PCR1, Protein PLANT CADMIUM RESISTANCE 1 in Arabidopsis thaliana

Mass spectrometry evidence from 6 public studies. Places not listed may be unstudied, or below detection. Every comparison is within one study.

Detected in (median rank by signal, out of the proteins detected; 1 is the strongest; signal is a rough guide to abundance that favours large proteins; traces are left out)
  whole plant  #2000 of 7300 (2 studies, 1400 to 2500)

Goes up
  leaves of mature rosette of Arabidopsis thaliana; ciaf1-1 mutant vs wild type Col-0: 2.8× (n=2)
  leaves of 28-day-old Arabidopsis thaliana plants; pNHP1 line vs wild type: 8.1× (n=3)
  leaves of 28-day-old Arabidopsis thaliana plants; pNHP2 line vs wild type: 9.4× (n=3)
  rosette leaves of 7-week-old Arabidopsis thaliana Col-0 plants grown in short days; gnat7 knockout vs wild type: 2× (n=4)
  whole Arabidopsis thaliana plants; var1-1 mutant vs wild type, under cold stress at 12 °C: quantified only in var1 cold (n=3)